== Homo sapiens ATP6V1C1 V-type proton ATPase subunit C 1 [P21283] (entries 1 to 232 of 929) ==

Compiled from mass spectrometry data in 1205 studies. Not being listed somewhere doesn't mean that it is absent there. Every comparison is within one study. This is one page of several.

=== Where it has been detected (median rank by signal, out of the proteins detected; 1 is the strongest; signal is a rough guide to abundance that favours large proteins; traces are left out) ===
perirhinal cortex [rank 150 of 4900 (1 study)]
CA1 region of hippocampus [rank 200 of 5300 (1 study)]
entorhinal cortex [rank 210 of 4800 (1 study)]
premotor cortex [rank 200 of 3700 (1 study)]
JJN-3 cells [rank 340 of 8400 (1 study)]
NCI-H929 cells [rank 360 of 8500 (1 study)]
temporal cortex [rank 280 of 4800 (2 studies, 260 to 290)]
hippocampal graft (Homo sapiens with Mus musculus) [rank 410 of 7600 (1 study)]
K029A cells [rank 380 of 6600 (1 study)]
THP-1 macrophages (Homo sapiens with Vaccinia virus) [rank 420 of 7200 (1 study)]
retinal pigment epithelium [rank 430 of 7100 (1 study)]
hippocampus [rank 340 of 4100 (4 studies, 260 to 520)]
osteoblasts [rank 450 of 7100 (1 study)]
dorsolateral prefrontal cortex [rank 290 of 2800 (1 study)]
WM239A cells [rank 460 of 7200 (1 study)]
MCF7 and T47D cells [rank 470 of 7400 (1 study)]
MEL202 R625G-DEG cells [rank 490 of 7900 (1 study)]
tumor-associated macrophages [rank 400 of 4700 (2 studies, 61 to 740)]
macrophages [rank 360 of 3600 (2 studies, 330 to 400)]
iPSC-derived microglia [rank 420 of 4800 (4 studies, 320 to 630)]
BT-549 cells [rank 470 of 5900 (4 studies, 390 to 1600)]
microglia [rank 570 of 7200 (1 study)]
pleura [rank 510 of 5500 (1 study)]
frontal cortex [rank 420 of 3500 (6 studies, 170 to 750)]
iPSC-derived retinal pigment epithelium [rank 640 of 7600 (1 study)]
cerebral cortex [rank 550 of 5500 (5 studies, 240 to 1100)]
pheochromocytoma cells [rank 450 of 3600 (1 study)]
nasal mucosa [rank 480 of 4000 (1 study)]
valve interstitial cells [rank 660 of 7600 (1 study)]
middle temporal gyrus [rank 440 of 3200 (1 study)]
LM2 cells [rank 660 of 7400 (1 study)]
92-1 cells [rank 430 of 2900 (1 study)]
SK-MEL-28 cells [rank 660 of 7000 (2 studies, 630 to 690)]
testis [rank 600 of 5700 (1 study)]
kidney tubular epithelial cells [rank 760 of 9200 (1 study)]
KM12L4a cells [rank 600 of 5600 (1 study)]
mammary epithelial and breast cancer cell lines [rank 520 of 4300 (1 study)]
kidney tubulointerstitium [rank 660 of 6800 (1 study)]
cerebellar cortex [rank 310 of 1500 (1 study)]
iPSC-derived neural cells [rank 750 of 8300 (1 study)]
sensorimotor cortex [rank 470 of 3200 (1 study)]
parietal cortex [rank 500 of 3700 (1 study)]
iPSC-derived macrophages [rank 570 of 4500 (4 studies, 380 to 940)]
temporal lobe [rank 520 of 3800 (1 study)]
SNU-C5 cells (Homo sapiens with Escherichia coli) [rank 820 of 9100 (1 study)]
monocyte-derived macrophages [rank 540 of 3900 (10 studies, middle half 400 to 780)]
MNT-1 cells [rank 660 of 5800 (2 studies, 570 to 740)]
cerebellum [rank 540 of 3700 (5 studies, 410 to 860)]
HCCLM3 cells [rank 680 of 5800 (1 study)]
iPSC-derived neuronal cells [rank 790 of 7600 (1 study)]
blastocyst [rank 690 of 5800 (1 study)]
LNCaP AI cells [rank 750 of 6700 (1 study)]
UPMD2 cells [rank 520 of 3200 (1 study)]
occipital cortex [rank 570 of 3800 (1 study)]
prefrontal cortex [rank 380 of 1600 (3 studies, 220 to 540)]
bone marrow plasma cells [rank 720 of 5900 (1 study)]
OCI-Ly1 cells [rank 840 of 7900 (1 study)]
NALM-6 cells [rank 850 of 8100 (1 study)]
ovarian clear cell carcinoma cells [rank 740 of 6100 (1 study)]
colon cancer cells [rank 750 of 6100 (1 study)]
fibroblasts (Homo sapiens with human cytomegalovirus) [rank 780 of 6600 (1 study)]
SNU-C5 cells [rank 870 of 8000 (1 study)]
colorectal cancer organoids [rank 780 of 6200 (3 studies, 750 to 2600)]
monocytes (Homo sapiens with Zika virus) [rank 520 of 2800 (1 study)]
1BR3-hTERT cells [rank 850 of 7400 (1 study)]
retina [rank 630 of 4100 (2 studies, 180 to 1100)]
gingival fibroblasts (Homo sapiens with Human alphaherpesvirus 1) [rank 710 of 5200 (1 study)]
A549-hACE2 cells [rank 810 of 6700 (1 study)]
brain [rank 670 of 4500 (4 studies, 640 to 1000)]
KMS-34 cells [rank 690 of 4700 (1 study)]
Panc 10.05 cells [rank 750 of 5500 (1 study)]
skin-derived mast cells [rank 650 of 4100 (1 study)]
melanoma [rank 880 of 7300 (3 studies, 490 to 2000)]
TT cells [rank 930 of 8100 (1 study)]
placenta barrier model [rank 870 of 7000 (1 study)]
iPSC-derived cardioids [rank 710 of 4600 (1 study)]
THP-1 macrophages [rank 740 of 4900 (7 studies, 190 to 1100)]
A549-hACE2 cells (Homo sapiens with Severe acute respiratory syndrome coronavirus 2) [rank 880 of 6700 (1 study)]
OMM2.5 cells [rank 620 of 3400 (1 study)]
H460 cells [rank 870 of 6500 (1 study)]
pancreatic β-like cell spheroids [rank 530 of 2400 (1 study)]
differentiated neural progenitor cells [rank 840 of 5900 (1 study)]
451Lu cells [rank 690 of 4000 (1 study)]
mature monocyte-derived dendritic cells (Homo sapiens with human herpesvirus 2) [rank 680 of 3800 (1 study)]
cancer-associated fibroblasts [rank 900 of 6700 (2 studies, 400 to 1400)]
mesangial cells [rank 920 of 6800 (1 study)]
kidney tubules [rank 780 of 5000 (1 study)]
MDA-MB-468 cells [rank 880 of 6200 (4 studies, 380 to 1100)]
kidney cortex [rank 770 of 4600 (2 studies, 540 to 1000)]
NCI-H660 cells [rank 1100 of 9500 (1 study)]
NCI-H1568 cells [rank 960 of 7200 (1 study)]
osteosarcoma cells [rank 960 of 7100 (1 study)]
amygdala [rank 480 of 1700 (1 study)]
olfactory bulb [rank 640 of 3000 (2 studies, 460 to 820)]
stem cell-derived cerebral organoids [rank 860 of 5600 (1 study)]
3D bone model [rank 680 of 3300 (1 study)]
PL-21 cells [rank 890 of 5700 (1 study)]
dentate gyrus [rank 820 of 4900 (1 study)]
HCA2 fibroblasts [rank 520 of 2000 (1 study)]
renal proximal tubular epithelial cells (Homo sapiens with BK polyomavirus) [rank 1000 of 7500 (1 study)]
neutrophils [rank 640 of 2900 (5 studies, 260 to 750)]
MCF7-TR cells [rank 670 of 3100 (1 study)]
renal proximal tubular epithelial cells [rank 1000 of 7500 (1 study)]
iPSC-derived dopaminergic neurons [rank 1100 of 8800 (1 study)]
circulating osteoprogenitor cells [rank 650 of 2900 (1 study)]
monocyte-derived mature dendritic cells [rank 760 of 3900 (1 study)]
monocyte-derived mature dendritic cells (Homo sapiens with Human alphaherpesvirus 1) [rank 770 of 3900 (1 study)]
HFFF-TERT fibroblasts [rank 1000 of 6900 (2 studies, 660 to 1400)]
monocyte-derived mature dendritic cells (Homo sapiens with Human alphaherpesvirus 2) [rank 770 of 3900 (1 study)]
T47D cells [rank 810 of 4300 (8 studies, middle half 740 to 1300)]
pancreatic tumor [rank 1100 of 8200 (2 studies, 1100 to 1200)]
fibroblasts (Homo sapiens with Human betaherpesvirus 5) [rank 1000 of 6900 (1 study)]
synovial membrane [rank 1100 of 7000 (1 study)]
HFFF-TERT fibroblasts (Homo sapiens with Vaccinia virus) [rank 1100 of 6900 (2 studies, 680 to 1400)]
HFFF-TERT fibroblasts (Homo sapiens with human cytomegalovirus) [rank 970 of 5800 (1 study)]
OKF6/TERT1 cells [rank 820 of 4100 (1 study)]
hTERT RPE-1 cells [rank 1100 of 7800 (2 studies, 800 to 1500)]
pancreatic stellate cells [rank 830 of 4200 (1 study)]
cytotrophoblast progenitor cells [rank 690 of 2900 (1 study)]
brain organoids (Homo sapiens with Oropouche virus) [rank 930 of 5200 (1 study)]
white matter [rank 570 of 2000 (6 studies, 310 to 1000)]
SIG-M5 cells [rank 990 of 5800 (1 study)]
skeletal muscle myotubes [rank 770 of 3400 (2 studies, 620 to 910)]
brainstem [rank 830 of 4000 (1 study)]
substantia nigra [rank 750 of 3200 (4 studies, 440 to 1100)]
Ewing sarcoma xenograft tumors (Homo sapiens with Mus musculus) [rank 990 of 5600 (1 study)]
SK-MEL-239 cells [rank 910 of 4700 (1 study)]
PC-3 cells [rank 1000 of 5800 (10 studies, middle half 980 to 1200)]
giant cell tumor of bone cells [rank 1100 of 7000 (1 study)]
OCI-AML5 cells [rank 1000 of 5900 (1 study)]
HFFF-TERT fibroblasts (Homo sapiens with Human betaherpesvirus 5) [rank 1100 of 7000 (2 studies, 1000 to 1200)]
GSC456 glioblastoma stem cells [rank 1100 of 7000 (1 study)]
BT-474 cells [rank 1000 of 5800 (4 studies, 550 to 2100)]
KCNR cells [rank 1300 of 8700 (1 study)]
gastric cancer cell lines [rank 1200 of 7500 (1 study)]
blood platelets [rank 840 of 3700 (2 studies, 590 to 1100)]
MRC-5 cells (Homo sapiens with Simian adenovirus Y25 with Severe acute respiratory syndrome coronavirus 2) [rank 1100 of 5900 (1 study)]
Tig120 fibroblasts [rank 820 of 3500 (1 study)]
A673 cells [rank 1100 of 5900 (2 studies, 1000 to 1100)]
coronary artery smooth muscle cells [rank 840 of 3600 (2 studies, 730 to 950)]
bronchoalveolar lavage fluid [rank 800 of 3200 (2 studies, 590 to 1000)]
Burkitt lymphoma tumor [rank 980 of 4900 (1 study)]
MDA-MB-231-LM2 cells [rank 1100 of 5600 (1 study)]
Hs 578T cells [rank 1100 of 5600 (2 studies, 710 to 1400)]
LS1034 cells [rank 1300 of 7900 (1 study)]
Huh7 cells (Homo sapiens with MERS coronavirus) [rank 1200 of 6900 (1 study)]
dermal microvascular endothelial cells [rank 1200 of 6700 (2 studies, 830 to 1500)]
SKM-1 cells [rank 1100 of 6000 (1 study)]
ME-1 cells [rank 1100 of 5800 (1 study)]
neurons [rank 1100 of 5800 (1 study)]
SW1463 cells [rank 1300 of 8600 (1 study)]
KBM-7 cells [rank 1200 of 7500 (1 study)]
EOL-1 cells [rank 1100 of 5900 (1 study)]
proximal tubular epithelial cells [rank 1200 of 6400 (1 study)]
mature monocyte-derived dendritic cells (Homo sapiens with human herpesvirus 1) [rank 890 of 3800 (1 study)]
synovial fibroblasts [rank 1100 of 6000 (1 study)]
iPSC-derived neurons [rank 1200 of 6800 (6 studies, 410 to 2800)]
cortical organoids [rank 1000 of 4900 (4 studies, 450 to 1400)]
cervical squamous cell carcinoma cells [rank 1200 of 6300 (1 study)]
Ewing sarcoma cells [rank 1200 of 7300 (1 study)]
kidney [rank 810 of 3100 (8 studies, middle half 730 to 1000)]
head and neck squamous cell carcinoma tumor [rank 1400 of 9200 (1 study)]
bone marrow mesenchymal stromal cells [rank 1100 of 5800 (1 study)]
Mono-Mac-6 cells [rank 1100 of 6000 (1 study)]
germinal vesicle oocytes [rank 1100 of 6000 (1 study)]
MM6 cells [rank 1100 of 5900 (1 study)]
Flp-In 293 cells [rank 1300 of 7700 (1 study)]
paraganglioma [rank 880 of 3500 (1 study)]
KM12SM cells [rank 1200 of 6700 (1 study)]
OMM2.3 cells [rank 860 of 3300 (1 study)]
Patu-T cells [rank 790 of 2800 (1 study)]
U1 cells (Homo sapiens with Human immunodeficiency virus 1) [rank 1200 of 6400 (1 study)]
mature monocyte-derived dendritic cells [rank 930 of 3800 (1 study)]
hepatic stellate cells [rank 1200 of 6400 (1 study)]
telencephalic organoids [rank 1200 of 5900 (1 study)]
SW1990 cells [rank 1300 of 7000 (1 study)]
HFFF2 cells (Homo sapiens with Human betaherpesvirus 5) [rank 1300 of 6800 (1 study)]
low-density neutrophils [rank 870 of 3200 (1 study)]
HEL92.1.7 cells [rank 1200 of 5800 (1 study)]
GAMG cells [rank 1300 of 7000 (2 studies, 1100 to 1500)]
astrocytes (Homo sapiens with Severe acute respiratory syndrome coronavirus 2) [rank 1200 of 5600 (1 study)]
induced neurons [rank 1200 of 5900 (5 studies, 700 to 3300)]
A549 cells (Homo sapiens with Simian adenovirus Y25 with Severe acute respiratory syndrome coronavirus 2) [rank 1200 of 6400 (1 study)]
monocytes [rank 840 of 2900 (4 studies, 460 to 1100)]
MRC-5 cells [rank 1100 of 4700 (2 studies, 1000 to 1100)]
double-positive cells [rank 1200 of 5800 (1 study)]
NB1 cells [rank 1400 of 8300 (2 studies, 860 to 2000)]
KG-1a cells [rank 1200 of 6000 (1 study)]
293T cells (Homo sapiens with Severe acute respiratory syndrome coronavirus 2) [rank 1400 of 7600 (1 study)]
blood serum [rank 590 of 1300 (1 study)]
KG-1 cells [rank 1300 of 6000 (1 study)]
glioblastoma [rank 980 of 3600 (7 studies, 610 to 2700)]
DU145 cells [rank 1300 of 6200 (2 studies, 1200 to 1400)]
iPSC-derived midbrain dopaminergic neurons [rank 1400 of 6800 (2 studies, 1000 to 1700)]
cancer cell lines [rank 1400 of 6900 (2 studies, 260 to 2500)]
2-cell embryo [rank 1300 of 6100 (1 study)]
midbrain organoids [rank 1100 of 4400 (2 studies, 900 to 1300)]
liver spheroids [rank 1300 of 5900 (1 study)]
GP2d cells [rank 1300 of 6200 (1 study)]
blood neutrophils [rank 990 of 3500 (10 studies, middle half 860 to 1200)]
PNT1A cells [rank 1200 of 5300 (1 study)]
astrocytes (Homo sapiens with Human immunodeficiency virus 1 with Severe acute respiratory syndrome coronavirus 2) [rank 1300 of 5600 (1 study)]
dental pulp stem cells [rank 1100 of 4400 (1 study)]
HPAC cells [rank 1100 of 4100 (2 studies, 790 to 1400)]
CHME3 cells [rank 1000 of 3800 (1 study)]
pericytes [rank 1400 of 6500 (1 study)]
A549 cells (Homo sapiens with Influenza A virus) [rank 1400 of 7100 (4 studies, 1200 to 1700)]
limbal epithelial stem cells [rank 1100 of 4100 (1 study)]
mammary xenograft tumor (Homo sapiens with Mus musculus) [rank 1500 of 8100 (1 study)]
skull [rank 1100 of 4200 (2 studies, 760 to 1500)]
COR-L24 cells [rank 1600 of 8500 (1 study)]
RS4;11 cells [rank 1300 of 5800 (1 study)]
pelvis [rank 1300 of 5400 (1 study)]
A431/CCKBR cells [rank 1000 of 3500 (1 study)]
bone marrow mesenchymal stem cells [rank 1300 of 5500 (2 studies, 880 to 1700)]
RERF-LC-KJ cells [rank 990 of 3300 (1 study)]
peripheral blood mononuclear cells [rank 1300 of 5900 (5 studies, 1100 to 1600)]
U937 cells [rank 1300 of 5400 (6 studies, 870 to 1600)]
OCI-AML3 cells [rank 1100 of 4300 (3 studies, 1100 to 1600)]
fibroblasts (Homo sapiens with Murine respirovirus) [rank 1500 of 7300 (1 study)]
HT-1080 cells [rank 1200 of 5000 (5 studies, 500 to 1600)]
UM-UC-3 cells [rank 1100 of 4100 (2 studies, 790 to 1500)]
UPMM3 cells [rank 990 of 3200 (1 study)]
trophectoderm-like cells [rank 1600 of 8600 (1 study)]
T-ALL cells [rank 1500 of 7500 (1 study)]
22Rv1 cells [rank 1300 of 5600 (6 studies, 720 to 3000)]
urothelial cells (Homo sapiens with BK polyomavirus) [rank 1500 of 7500 (1 study)]
T24 cells [rank 1600 of 7700 (2 studies, 540 to 2600)]
A-498 cells [rank 1300 of 5300 (2 studies, 1200 to 1300)]
HLE-B3 cells [rank 1200 of 4600 (1 study)]
low-grade serous ovarian cancer cells [rank 1000 of 3400 (1 study)]
iris [rank 940 of 2800 (1 study)]